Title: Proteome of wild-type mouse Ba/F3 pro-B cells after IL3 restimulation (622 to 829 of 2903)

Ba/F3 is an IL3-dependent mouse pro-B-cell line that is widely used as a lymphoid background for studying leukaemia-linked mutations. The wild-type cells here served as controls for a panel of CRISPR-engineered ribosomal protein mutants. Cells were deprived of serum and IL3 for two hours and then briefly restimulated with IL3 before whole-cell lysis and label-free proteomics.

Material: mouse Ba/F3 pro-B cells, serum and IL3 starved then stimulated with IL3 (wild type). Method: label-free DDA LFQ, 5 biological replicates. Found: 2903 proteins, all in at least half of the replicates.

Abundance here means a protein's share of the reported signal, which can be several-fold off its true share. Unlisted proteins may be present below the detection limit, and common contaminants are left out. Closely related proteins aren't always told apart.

rank	gene name	accession	protein name	share (%)	seen in
622	Nsfl1c	Q9CZ44	NSFL1 cofactor p47	0.033	5/5
623	Parp1	P11103	Poly [ADP-ribose] polymerase 1	0.033	5/5
624	Pds5a	Q6A026	Sister chromatid cohesion protein PDS5 homolog A	0.033	5/5
625	Dock2	Q8C3J5	Dedicator of cytokinesis protein 2	0.032	5/5
626	Uchl5	Q9WUP7	Ubiquitin carboxyl-terminal hydrolase isozyme L5	0.032	5/5
627	Cndp2	Q9D1A2	Cytosolic non-specific dipeptidase	0.032	5/5
628	Prdx5	P99029	Peroxiredoxin-5, mitochondrial	0.032	5/5
629	Galk1	Q9R0N0	Galactokinase	0.032	5/5
630	Rpl36	P47964	Large ribosomal subunit protein eL36	0.032	5/5
631	Raver1	Q9CW46	Ribonucleoprotein PTB-binding 1	0.032	5/5
632	Actn1	Q7TPR4	Alpha-actinin-1	0.032	5/5
633	Eif2a	Q8BJW6	Eukaryotic translation initiation factor 2A	0.032	5/5
634	Psmd5	Q8BJY1	26S proteasome non-ATPase regulatory subunit 5	0.032	5/5
635	Anxa4	P97429	Annexin A4	0.032	5/5
636	Prmt5	Q8CIG8	Protein arginine N-methyltransferase 5	0.032	5/5
637	Dock8	Q8C147	Dedicator of cytokinesis protein 8	0.032	5/5
638	Bub3	Q9WVA3	Mitotic checkpoint protein BUB3	0.032	5/5
639	Ostf1	Q62422	Osteoclast-stimulating factor 1	0.032	5/5
640	Dnm1l	Q8K1M6	Dynamin-1-like protein	0.032	5/5
641	Rac2	Q05144	Ras-related C3 botulinum toxin substrate 2	0.031	5/5
642	Lyar	Q08288	Cell growth-regulating nucleolar protein	0.031	5/5
643	Top1	Q04750	DNA topoisomerase 1	0.031	5/5
644	Gpd2	Q64521	Glycerol-3-phosphate dehydrogenase, mitochondrial	0.031	5/5
645	Aimp1	P31230	Aminoacyl tRNA synthase complex-interacting multifunctional protein 1	0.031	5/5
646	Mki67	E9PVX6	Proliferation marker protein Ki-67	0.031	5/5
647	Etfb	Q9DCW4	Electron transfer flavoprotein subunit beta	0.031	5/5
648	Usp7	Q6A4J8	Ubiquitin carboxyl-terminal hydrolase 7	0.031	5/5
649	Psmd6	Q99JI4	26S proteasome non-ATPase regulatory subunit 6	0.031	5/5
650	Pum3	Q8BKS9	Pumilio homolog 3	0.031	5/5
651	Prrc2c	Q3TLH4	Protein PRRC2C	0.031	5/5
652	Abcf2	Q99LE6	ATP-binding cassette sub-family F member 2	0.031	5/5
653	Atp5pb	Q9CQQ7	ATP synthase peripheral stalk subunit b, mitochondrial	0.031	5/5
654	Slc25a12	Q8BH59	Electrogenic aspartate/glutamate antiporter SLC25A12, mitochondrial	0.031	5/5
655	Xpo5	Q924C1	Exportin-5	0.03	5/5
656	Atxn10	P28658	Ataxin-10	0.03	5/5
657	Hnrnpdl	Q9Z130	Heterogeneous nuclear ribonucleoprotein D-like	0.03	5/5
658	Gzmb	P04187	Granzyme B(G,H)	0.03	4/5
659	Rpl28	P41105	Large ribosomal subunit protein eL28	0.03	5/5
660	Isyna1	Q9JHU9	Inositol-3-phosphate synthase 1	0.03	5/5
661	Nop2	Q922K7	28S rRNA (cytosine-C(5))-methyltransferase	0.03	5/5
662	Sf1	Q64213	Splicing factor 1	0.03	5/5
663	Eif3j1/Eif3j2	Q3UGC7	Eukaryotic translation initiation factor 3 subunit J-A	0.03	5/5
664	Ptbp3	Q8BHD7	Polypyrimidine tract-binding protein 3	0.03	5/5
665	Psmb4	P99026	Proteasome subunit beta type-4	0.03	5/5
666	Uchl3/Uchl4	Q9JKB1	Ubiquitin carboxyl-terminal hydrolase isozyme L3	0.03	5/5
667	Ppp2r2a	Q6P1F6	Serine/threonine-protein phosphatase 2A 55 kDa regulatory subunit B alpha isoform	0.03	5/5
668	Gnb1	P62874	Guanine nucleotide-binding protein G(I)/G(S)/G(T) subunit beta-1	0.03	5/5
669	Rab1a	P62821	Ras-related protein Rab-1A	0.03	5/5
670	Ddx46	Q569Z5	Probable ATP-dependent RNA helicase DDX46	0.03	5/5
671	Pabpn1	Q8CCS6	Polyadenylate-binding protein 2	0.03	5/5
672	Nat10	Q8K224	RNA cytidine acetyltransferase	0.03	5/5
673	Farsb	Q9WUA2	Phenylalanine--tRNA ligase beta subunit	0.03	5/5
674	Rdx	P26043	Radixin	0.03	5/5
675	Raly	Q64012	RNA-binding protein Raly	0.03	5/5
676	Cbx5	Q61686	Chromobox protein homolog 5	0.03	5/5
677	Immt	Q8CAQ8	MICOS complex subunit Mic60	0.03	5/5
678	Actr1a	P61164	Alpha-centractin	0.029	5/5
679	Otub1	Q7TQI3	Ubiquitin thioesterase OTUB1	0.029	5/5
680	Psme3	P61290	Proteasome activator complex subunit 3	0.029	5/5
681	Msh6	P54276	DNA mismatch repair protein Msh6	0.029	5/5
682	Bop1	P97452	Ribosome biogenesis protein BOP1	0.029	5/5
683	Rab5c	P35278	Ras-related protein Rab-5C	0.029	5/5
684	Rad23b	P54728	UV excision repair protein RAD23 homolog B	0.029	5/5
685	Idh2	P54071	Isocitrate dehydrogenase [NADP], mitochondrial	0.029	5/5
686	Rab11b	P46638	Ras-related protein Rab-11B	0.029	5/5
687	Rbmxl1	Q91VM5	RNA binding motif protein, X-linked-like-1	0.029	5/5
688	Sec31a	Q3UPL0	Protein transport protein Sec31A	0.029	5/5
689	Cdc5l	Q6A068	Cell division cycle 5-like protein	0.029	5/5
690	Thop1	Q8C1A5	Thimet oligopeptidase	0.029	5/5
691	Rrp12	Q6P5B0	RRP12-like protein	0.029	5/5
692	Ifitm3	Q9CQW9	Interferon-induced transmembrane protein 3	0.029	5/5
693	Prdx2	Q61171	Peroxiredoxin-2	0.029	5/5
694	Cope	O89079	Coatomer subunit epsilon	0.029	5/5
695	Atp6v1a	P50516	V-type proton ATPase catalytic subunit A	0.029	5/5
696	Gsr	P47791	Glutathione reductase, mitochondrial	0.029	5/5
697	Psap	Q61207	Prosaposin	0.029	5/5
698	Pitrm1	Q8K411	Presequence protease, mitochondrial	0.028	5/5
699	Ncbp1	Q3UYV9	Nuclear cap-binding protein subunit 1	0.028	5/5
700	Nutf2	P61971	Nuclear transport factor 2	0.028	5/5
701	Ppp1r7	Q3UM45	Protein phosphatase 1 regulatory subunit 7	0.028	5/5
702	Dpysl2	O08553	Dihydropyrimidinase-related protein 2	0.028	5/5
703	Psmb6	Q60692	Proteasome subunit beta type-6	0.028	5/5
704	Dut	Q9CQ43	Deoxyuridine 5'-triphosphate nucleotidohydrolase	0.028	5/5
705	Cdc37	Q61081	Hsp90 co-chaperone Cdc37	0.028	5/5
706	Snrnp70	Q62376	U1 small nuclear ribonucleoprotein 70 kDa	0.028	5/5
707	Sec23b	Q9D662	Protein transport protein Sec23B	0.028	5/5
708	Idi1	P58044	Isopentenyl-diphosphate Delta-isomerase 1	0.028	5/5
709	Csnk2a1	Q60737	Casein kinase II subunit alpha	0.028	5/5
710	Txndc5	Q91W90	Thioredoxin domain-containing protein 5	0.028	5/5
711	Txnrd1	Q9JMH6	Thioredoxin reductase 1, cytoplasmic	0.028	5/5
712	Cars1	Q9ER72	Cysteine--tRNA ligase, cytoplasmic	0.028	5/5
713	Ncapd2	Q8K2Z4	Condensin complex subunit 1	0.028	5/5
714	Arcn1	Q5XJY5	Coatomer subunit delta	0.027	5/5
715	Psme2	P97372	Proteasome activator complex subunit 2	0.027	5/5
716	Gnl3	Q8CI11	Guanine nucleotide-binding protein-like 3	0.027	5/5
717	Tomm70	Q9CZW5	Mitochondrial import receptor subunit TOM70	0.027	5/5
718	Atl3	Q91YH5	Atlastin-3	0.027	5/5
719	Srp68	Q8BMA6	Signal recognition particle subunit SRP68	0.027	5/5
720	Nup205	A0A0J9YUD5	Nucleoporin 205	0.027	5/5
721	Eif4e	P63073	Eukaryotic translation initiation factor 4E	0.027	5/5
722	Ddx19a	Q61655	ATP-dependent RNA helicase DDX19A	0.027	5/5
723	Thrap3	Q569Z6	Thyroid hormone receptor-associated protein 3	0.027	5/5
724	Septin6	Q9R1T4	Septin-6	0.027	5/5
725	Anxa6	P14824	Annexin A6	0.027	5/5
726	Tuba8	Q9JJZ2	Tubulin alpha-8 chain	0.027	5/5
727	Ciapin1	Q8WTY4	Anamorsin	0.027	5/5
728	Aifm1	Q9Z0X1	Apoptosis-inducing factor 1, mitochondrial	0.027	5/5
729	Cops4	O88544	COP9 signalosome complex subunit 4	0.027	5/5
730	Chordc1	Q9D1P4	Cysteine and histidine-rich domain-containing protein 1	0.027	5/5
731	Fdps	Q920E5	Farnesyl pyrophosphate synthase	0.027	5/5
732	Rbm25	B2RY56	RNA-binding protein 25	0.027	5/5
733	Pabpc4	Q6PHQ9	Polyadenylate-binding protein	0.027	5/5
734	Gtpbp4	Q99ME9	GTP-binding protein 4	0.027	5/5
735	Smchd1	Q6P5D8	Structural maintenance of chromosomes flexible hinge domain-containing protein 1	0.027	5/5
736	Atp6v1b2	P62814	V-type proton ATPase subunit B, brain isoform	0.027	5/5
737	Lman2	Q9DBH5	Vesicular integral-membrane protein VIP36	0.026	5/5
738	Hdac1	O09106	Histone deacetylase 1	0.026	5/5
739	Srsf2	Q62093	Serine/arginine-rich splicing factor 2	0.026	5/5
740	Naa15	Q80UM3	N-alpha-acetyltransferase 15, NatA auxiliary subunit	0.026	5/5
741	Atp5f1d	Q9D3D9	ATP synthase F(1) complex subunit delta, mitochondrial	0.026	5/5
742	Fxr1	Q61584	RNA-binding protein FXR1	0.026	5/5
743	Ptprc	P06800	Receptor-type tyrosine-protein phosphatase C	0.026	5/5
744	Skp1	Q9WTX5	S-phase kinase-associated protein 1	0.026	5/5
745	Larp1	Q6ZQ58	La-related protein 1	0.026	5/5
746	Khdrbs1	Q60749	KH domain-containing, RNA-binding, signal transduction-associated protein 1	0.026	5/5
747	Cyrib	Q921M7	CYFIP-related Rac1 interactor B	0.026	5/5
748	Ubr4	A2AN08	E3 ubiquitin-protein ligase UBR4	0.026	5/5
749	Samsn1	P57725	SAM domain-containing protein SAMSN-1	0.026	5/5
750	Ndufs1	Q91VD9	NADH-ubiquinone oxidoreductase 75 kDa subunit, mitochondrial	0.026	5/5
751	Ppat	Q8CIH9	Amidophosphoribosyltransferase	0.026	5/5
752	Itgb1	P09055	Integrin beta-1	0.026	5/5
753	Mthfd2	P18155	Bifunctional methylenetetrahydrofolate dehydrogenase/cyclohydrolase, mitochondrial	0.026	5/5
754	Vrk1	Q80X41	Serine/threonine-protein kinase VRK1	0.026	5/5
755	Ppp6r3	Q922D4	Serine/threonine-protein phosphatase 6 regulatory subunit 3	0.026	5/5
756	Rps10	P63325	Small ribosomal subunit protein eS10	0.026	5/5
757	Ube2d3/Ube2d2	P61079	Ubiquitin-conjugating enzyme E2 D3	0.026	5/5
758	Psmb8	P28063	Proteasome subunit beta type-8	0.026	5/5
759	Plek	Q9JHK5	Pleckstrin	0.026	5/5
760	Acin1	Q9JIX8	Apoptotic chromatin condensation inducer in the nucleus	0.026	5/5
761	Rnpep	Q8VCT3	Aminopeptidase B	0.025	5/5
762	Slc25a4	P48962	ADP/ATP translocase 1	0.025	5/5
763	Ppp1r14b	Q62084	Protein phosphatase 1 regulatory subunit 14B	0.025	5/5
764	Ap2a2	P17427	AP-2 complex subunit alpha-2	0.025	5/5
765	Dek	Q7TNV0	Protein DEK	0.025	5/5
766	Wdr43	Q6ZQL4	WD repeat-containing protein 43	0.025	5/5
767	Uhrf1	Q8VDF2	E3 ubiquitin-protein ligase UHRF1	0.025	5/5
768	Idh3g	P70404	Isocitrate dehydrogenase [NAD] subunit gamma 1, mitochondrial	0.025	5/5
769	Cluh	Q5SW19	Clustered mitochondria protein homolog	0.025	5/5
770	Eif5b	Q05D44	Eukaryotic translation initiation factor 5B	0.025	5/5
771	Sms	P97355	Spermine synthase	0.025	5/5
772	Nans	Q99J77	N-acetylneuraminate-9-phosphate synthase	0.025	5/5
773	Rab6a	P35279	Ras-related protein Rab-6A	0.025	5/5
774	Nxf1	Q99JX7	Nuclear RNA export factor 1	0.025	5/5
775	Nudt5	Q9JKX6	ADP-sugar pyrophosphatase	0.025	5/5
776	Pnp	P23492	Purine nucleoside phosphorylase	0.025	5/5
777	Nup50	Q9JIH2	Nuclear pore complex protein Nup50	0.025	5/5
778	Acp1	Q9D358	Low molecular weight phosphotyrosine protein phosphatase	0.024	5/5
779	Atp1b3	P97370	Sodium/potassium-transporting ATPase subunit beta-3	0.024	5/5
780	Tnpo3	Q6P2B1	Transportin-3	0.024	5/5
781	Cd47	Q61735	Leukocyte surface antigen CD47	0.024	5/5
782	Mtrex	Q9CZU3	Exosome RNA helicase MTR4	0.024	5/5
783	Sh3bgrl	Q9JJU8	Adapter Sh3bgrl	0.024	5/5
784	Srrt	Q99MR6	Serrate RNA effector molecule homolog	0.024	5/5
785	Edc4	Q3UJB9	Enhancer of mRNA-decapping protein 4	0.024	5/5
786	Arpc5	Q9CPW4	Actin-related protein 2/3 complex subunit 5	0.024	5/5
787	Capn1	O35350	Calpain-1 catalytic subunit	0.024	5/5
788	Dazap1	Q9JII5	DAZ-associated protein 1	0.024	5/5
789	Dstn	Q9R0P5	Destrin	0.024	5/5
790	Nifk	Q91VE6	MKI67 FHA domain-interacting nucleolar phosphoprotein	0.024	5/5
791	Dhfr	P00375	Dihydrofolate reductase	0.024	5/5
792	Coro1b	Q9WUM3	Coronin-1B	0.024	5/5
793	Pafah1b1	P63005	Platelet-activating factor acetylhydrolase IB subunit beta	0.023	5/5
794	Snrpb/Snrpn	P27048	Small nuclear ribonucleoprotein-associated protein B	0.023	5/5
795	Rpl35a	O55142	Large ribosomal subunit protein eL33	0.023	5/5
796	Nucb1	Q02819	Nucleobindin-1	0.023	5/5
797	Nup210	Q9QY81	Nuclear pore membrane glycoprotein 210	0.023	5/5
798	Qars1	Q8BML9	Glutamine--tRNA ligase	0.023	5/5
799	Fkbp3	Q62446	Peptidyl-prolyl cis-trans isomerase FKBP3	0.023	5/5
800	Clic4	Q9QYB1	Chloride intracellular channel protein 4	0.023	5/5
801	Stk26	Q99JT2	Serine/threonine-protein kinase 26	0.023	5/5
802	Rpl37a	P61514	Large ribosomal subunit protein eL43	0.023	5/5
803	Arhgef2	Q60875	Rho guanine nucleotide exchange factor 2	0.023	5/5
804	Calu	O35887	Calumenin	0.023	5/5
805	Arpc3	Q9JM76	Actin-related protein 2/3 complex subunit 3	0.023	5/5
806	Tcea1	P10711	Transcription elongation factor A protein 1	0.023	5/5
807	Eif4g2	Q62448	Eukaryotic translation initiation factor 4 gamma 2	0.023	5/5
808	Rhog	P84096	Rho-related GTP-binding protein RhoG	0.023	5/5
809	Pdhb	Q9D051	Pyruvate dehydrogenase E1 component subunit beta, mitochondrial	0.023	5/5
810	Ly6e	Q64253	Lymphocyte antigen 6E	0.023	4/5
811	Pold1	P52431	DNA polymerase delta catalytic subunit	0.023	5/5
812	Cpne1	Q8C166	Copine-1	0.022	5/5
813	Prpf31	Q8CCF0	U4/U6 small nuclear ribonucleoprotein Prp31	0.022	5/5
814	Srsf5	O35326	Serine/arginine-rich splicing factor 5	0.022	5/5
815	Sugt1	Q9CX34	Protein SGT1 homolog	0.022	5/5
816	Ckap5	A2AGT5	Cytoskeleton-associated protein 5	0.022	5/5
817	Sarnp	Q9D1J3	SAP domain-containing ribonucleoprotein	0.022	5/5
818	Kif5b	Q61768	Kinesin-1 heavy chain	0.022	5/5
819	Hmgb3	O54879	High mobility group protein B3	0.022	5/5
820	Ubtf	P25976	Nucleolar transcription factor 1	0.022	5/5
821	Impa1	O55023	Inositol monophosphatase 1	0.022	5/5
822	Glod4	Q9CPV4	Glyoxalase domain-containing protein 4	0.022	5/5
823	Idh3b	Q91VA7	Isocitrate dehydrogenase	0.022	5/5
824	Ube2c	Q9D1C1	Ubiquitin-conjugating enzyme E2 C	0.022	5/5
825	Pus7	Q91VU7	Pseudouridylate synthase 7 homolog	0.022	5/5
826	Apeh	Q8R146	Acylamino-acid-releasing enzyme	0.022	5/5
827	Dcps	Q9DAR7	m7GpppX diphosphatase	0.022	5/5
828	Suclg2	Q9Z2I8	Succinate--CoA ligase [GDP-forming] subunit beta, mitochondrial	0.022	5/5
829	Mri1	Q9CQT1	Methylthioribose-1-phosphate isomerase	0.022	5/5